40S small subunit processome assembly factor 1 (Fsaf1), Mus musculus [Q8CIL4]

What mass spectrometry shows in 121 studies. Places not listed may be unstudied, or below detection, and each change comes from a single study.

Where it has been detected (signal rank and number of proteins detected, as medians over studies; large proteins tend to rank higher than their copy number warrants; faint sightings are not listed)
Th17 cells  #960 of 6000 (1 study)
immortalized macrophages  #1000 of 4900 (1 study)
pluripotent stem cells  #1300 of 7000 (1 study)
pancreatic cancer organoids  #1600 of 5100 (1 study)
E0771 cells  #2000 of 6000 (1 study)
ML-1 cells  #2200 of 7000 (1 study)
CGR8 cells  #2100 of 6000 (1 study)
CLU177 cells  #1900 of 4100 (1 study)
lung adenocarcinoma cells  #2200 of 5500 (1 study)
embryonic stem cells  #2200 of 5000 (21 studies, middle half 2100 to 2600)
CD8+ T cells  #2600 of 6700 (9 studies, middle half 2000 to 3400)
preCFU-E bone marrow progenitors  #2200 of 4400 (1 study)
B cells  #2600 of 6000 (3 studies, 2100 to 4200)
BMA3.1A7 cells  #2600 of 5500 (1 study)
spermatogonia  #2800 of 5900 (2 studies, 1900 to 3600)
naive CD8+ T cells  #2500 of 4700 (2 studies, 1900 to 3100)
cortical neurons  #3200 of 7300 (2 studies, 1800 to 4500)
LM3 cells  #2900 of 5800 (1 study)
T cells  #3200 of 6800 (2 studies, 3000 to 3400)
immortalized bone marrow-derived macrophages  #3100 of 6300 (1 study)
J774A.1 cells  #3100 of 5900 (1 study)
embryo  #3100 of 5700 (1 study)
T-cell blasts  #2600 of 4100 (1 study)
retinal progenitor cells  #2800 of 4700 (1 study)
activated B cells  #3700 of 7800 (2 studies, 2200 to 5100)
blastocyst  #3000 of 5200 (2 studies, 2400 to 3600)
spermatocytes  #3500 of 7000 (1 study)
head  #3200 of 5800 (1 study)
gastruloids  #3000 of 5000 (1 study)
preMegE bone marrow progenitors  #2800 of 4200 (1 study)
B16-F10 cells  #3800 of 7400 (1 study)
lymph node T cells  #3700 of 7000 (1 study)
spinal cord stem cell cultures  #3900 of 7700 (1 study)
marginal zone B cells  #3200 of 4900 (1 study)
splenic marginal zone B cells  #3200 of 4900 (1 study)
blood progenitor cells  #4100 of 8300 (1 study)
BV-2 cells  #3900 of 7100 (2 studies, 3700 to 4000)
MutuDC cells  #3700 of 6400 (1 study)
muscle stem cells  #3900 of 6900 (1 study)
IMG microglial cells  #4200 of 7700 (2 studies, 4000 to 4300)
pancreatic cancer cells  #4000 of 7100 (1 study)
anterior presomitic mesoderm  #4200 of 7500 (1 study)
cytotoxic T cells  #3900 of 6700 (4 studies, 3600 to 4200)
Th2 cells  #4100 of 7200 (2 studies, 3700 to 4400)
fibroblasts  #3900 of 6400 (2 studies, 2900 to 4800)
somites  #4200 of 7500 (1 study)
CD4+ T cells  #4200 of 7200 (4 studies, 3600 to 4600)
microglia  #4100 of 7000 (1 study)
embryonic fibroblasts  #4000 of 6500 (11 studies, middle half 3400 to 4800)
NIH-3T3 cells  #4100 of 6800 (2 studies, 4000 to 4200)
colon epithelial cells  #4000 of 6200 (2 studies, 2800 to 5100)
peritoneal macrophages  #4100 of 6800 (1 study)
posterior presomitic mesoderm  #4300 of 7400 (1 study)
small cell lung cancer cells  #3800 of 5700 (1 study)
thymus  #4700 of 8000 (1 study)
spleen  #5000 of 7600 (2 studies, 3900 to 6100)
testis  #5900 of 8600 (1 study)
hepatoma cells  #5900 of 8600 (1 study)

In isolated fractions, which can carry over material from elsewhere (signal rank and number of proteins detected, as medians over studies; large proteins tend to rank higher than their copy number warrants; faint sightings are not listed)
pluripotent stem cells, chromatin  #240 of 5600 (1 study)
embryonic stem cells, acid-extracted histones  #190 of 1200 (1 study)
embryonic stem cells, mitotic chromosomes  #370 of 3100 (1 study)
embryonic stem cells, nucleus  #520 of 4900 (2 studies, 330 to 720)
embryonic stem cells, chromatin  #570 of 3400 (6 studies, 330 to 1000)
early differentiated embryonic stem cells, chromatin  #1100 of 4200 (1 study)

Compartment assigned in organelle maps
nucleus, non-chromatin  E14TG2a cells

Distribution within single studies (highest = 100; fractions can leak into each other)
BV-2 cells 100, microglia 61, cultured microglia 25
fractions of neural stem cells: nucleus 100, cytosol 28, whole 24

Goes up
8-cell embryo vs 4-cell embryo [mouse oocytes and preimplantation embryos]: quantified only in 8-cell (n=3)
LPS + IL-4 stimulation vs naive [primary B cells from mouse lymph nodes, activated in culture]: 3.2× (n=3)
activated vs naive [primary B cells from mouse lymph nodes]: 2.5× (n=3)
LPS and IL-4 (24 h) vs naive [CD19+ B cells sorted from lymph nodes of adult C57BL/6 mice]: 2.4× (n=3)
anti-CD40 + IL-4 (40 h) vs naive [B cells purified from lymph nodes of adult C57BL/6 mice]: 1.8× (n=3)
anti-IgM (40 h) vs naive [B cells purified from lymph nodes of adult C57BL/6 mice]: 1.6× (n=3)
anti-IgM + anti-CD40 (40 h) vs naive [B cells purified from lymph nodes of adult C57BL/6 mice]: 1.9× (n=3)
anti-IgM + anti-CD40 + IL-4 (40 h) vs naive [B cells purified from lymph nodes of adult C57BL/6 mice]: 1.8× (n=3)
CD3/CD28 stimulation for 48 h vs not stimulated, Foxk1 knockout [CD8+ T cells from wild-type mice]: 1.7× (n=4)
CRM12 C. rodentium-attached cells (6 dpi) vs uninfected [EpCAM+ colonic epithelial cells sorted from distal colon of C57BL/6 mice]: 1.5× (n=3)
CYLD-deficient vs wild-type, day 4 of reprogramming [mouse embryonic fibroblasts and early iPSC colonies during reprogramming with Yamanaka factors]: 1.5× (n=3)
day 3 vs day 0 of reprogramming, wild-type [mouse embryonic fibroblasts and early iPSC colonies during reprogramming with Yamanaka factors]: 1.8× (n=3)
day 3 vs day 0 of reprogramming, CYLD-deficient [mouse embryonic fibroblasts and early iPSC colonies during reprogramming with Yamanaka factors]: 1.8× (n=3)
low arginine vs normal arginine medium, both with DMSO [mouse MBEC4 brain microvascular endothelial cells]: 2.1× (n=3)
low arginine vs normal arginine medium, both with GCN2iB [mouse MBEC4 brain microvascular endothelial cells]: 1.8× (n=3)
valinomycin with oleic acid vs valinomycin alone [mouse NIH-3T3 fibroblasts]: quantified only in Valinomycin + oleic acid (n=3)
cerulein-induced acute pancreatitis vs sham [pancreas of mice]: 2× (n=6)
pathogenic Th2 (TSLP + anti-GITR) vs classical Th2 polarisation, in HDAC1 knockout cells [in vitro polarised CD4+ T cells from spleen and lymph nodes of mice]: 1.3× (n=4)

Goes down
Myc knockout vs control [splenic follicular B cells from mice, sorted and activated in culture with anti-IgM and IL-4 for 24 h]: 1.6× (n=3)
C. rodentium-attached vs non-attached cells, wild-type infection at 6 dpi [EpCAM+ colonic epithelial cells sorted from distal colon of C57BL/6 mice]: 2.9× (n=3)
C. rodentium-attached vs non-attached cells, CRM12 infection at 6 dpi [EpCAM+ colonic epithelial cells sorted from distal colon of C57BL/6 mice]: 2× (n=3)
differentiated enterocyte-like state (Wnt inhibition with IWP-2) vs crypt-like state (Wnt stimulation with CHIR99021) [mini-gut organoids grown from mouse Lgr5+ intestinal stem cells in Matrigel]: quantified only in crypt-like (n=3)
differentiated (Wnt inhibition, IWP-2) vs crypt-like (Wnt stimulation, CHIR99021) [mini-gut organoids grown in Matrigel from mouse Lgr5+ intestinal stem cells]: quantified only in Crypt-like (n=3)
ethanol vs untreated, in Bbs4 knockout cells [mouse kidney medullary (KM) cells]: quantified only in Bbs4 KO untreated (n=3)
hepatocyte Tsc1 knockout with RagA GTP vs wild type [livers of adult female mice after 24 h fasting]: 1.3× (n=4)
CpG vs mock [MutuDC dendritic cell line from mouse]: 1.6× (n=3)
ERK inhibitor (24 h) vs DMSO [primary myoblasts isolated from mouse gastrocnemius muscle and expanded in culture]: 2.7× (n=3)
4 weeks vs 1 week of age [spleen of C57BL/6J mice]: 1.7× (n=10)
HDAC1 knockout vs wild type, under classical Th2 polarisation [in vitro polarised CD4+ T cells from spleen and lymph nodes of mice]: 1.3× (n=4)

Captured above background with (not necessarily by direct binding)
HA-IKZF1 wild-type pull-down vs control cells pull-down [anti-HA pull-downs from mouse B3 pre-B cells]: quantified only in IKZF1 wild type (n=3)
flow-sorted mitotic chromosomes vs mitotic lysate pellet [mitotic lysate pellet of metaphase-arrested mouse E14Tg2a embryonic stem cells]: 7× (n=3)
TRF2 ChIP vs IgG ChIP [ChIP pull-downs of crosslinked chromatin from mouse R1E embryonic stem cells]: quantified only in TRF2 ChIP (n=4)

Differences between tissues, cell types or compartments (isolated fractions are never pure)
nucleus vs whole cell input [mouse neural stem cells]: 4.2× higher (n=4)
nucleus vs cytosol [mouse neural stem cells]: 3.5× higher (n=4)
preCFU-E vs preMegE, both wild type [Mus musculus]: 1.7× higher (n=3)

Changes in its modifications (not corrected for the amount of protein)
S267 phosphorylation (Q8CIL4): etoposide (0.5 µM, 4 h) vs untreated [mouse embryonic stem cells grown in SILAC medium]: 5.3× lower (n=2)
S51 phosphorylation (Q8CIL4): 72 h of epiblast-like cell induction vs untreated [mouse embryonic stem cells (E14TG2a) differentiated towards epiblast-like cells]: 5.3× higher (n=4)
S67 phosphorylation (Q8CIL4): TNF vs untreated, both insulin-stimulated [mouse 3T3-L1 adipocytes differentiated in culture]: 2× higher (n=4)
S67 phosphorylation (Q8CIL4): TNF vs untreated, both unstimulated [mouse 3T3-L1 adipocytes differentiated in culture]: 1.9× higher (n=4)
S67 phosphorylation (Q8CIL4): MEK inhibitor vs DMSO [mouse Ba/F3 pro-B cells expressing JAK2 V617F]: 3.3× lower (n=4)
S67 phosphorylation (Q8CIL4): 72 h of epiblast-like cell induction vs untreated [mouse embryonic stem cells (E14TG2a) differentiated towards epiblast-like cells]: 1.7× higher (n=4)
S7 phosphorylation (Q8CIL4): chronic insulin vs untreated, both insulin-stimulated [mouse 3T3-L1 adipocytes differentiated in culture]: 1.8× higher (n=4)
S7 phosphorylation (Q8CIL4): dexamethasone vs untreated, both insulin-stimulated [mouse 3T3-L1 adipocytes differentiated in culture]: 2× higher (n=4)
S7 phosphorylation (Q8CIL4): TNF vs untreated, both insulin-stimulated [mouse 3T3-L1 adipocytes differentiated in culture]: 1.8× higher (n=4)
S7 phosphorylation (Q8CIL4): dexamethasone vs untreated, both unstimulated [mouse 3T3-L1 adipocytes differentiated in culture]: 1.8× higher (n=4)
S7 phosphorylation (Q8CIL4): TNF vs untreated, both unstimulated [mouse 3T3-L1 adipocytes differentiated in culture]: 1.7× higher (n=4)
T53 phosphorylation (Q8CIL4): 72 h of epiblast-like cell induction vs untreated [mouse embryonic stem cells (E14TG2a) differentiated towards epiblast-like cells]: 3× higher (n=4)